## GCN5-related N-acetyltransferase (ZMO0150), Zymomonas mobilis

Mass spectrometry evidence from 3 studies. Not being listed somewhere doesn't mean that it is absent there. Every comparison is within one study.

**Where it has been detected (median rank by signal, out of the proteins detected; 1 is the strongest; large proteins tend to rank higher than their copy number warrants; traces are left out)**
* cultured cells: #1000 of 1500 (2 studies, 1000 to 1100)

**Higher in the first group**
* 100% hydrolysate vs minimal medium [Zymomonas mobilis ZM4 cultures grown anaerobically]: 2x (n=3)

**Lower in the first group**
* cellobiose-adapted growth vs glucose growth [cell pellets of Zymomonas mobilis ZM4 expressing Caulobacter crescentus glycosyl hydrolase GH3]: 1.5x (n=3)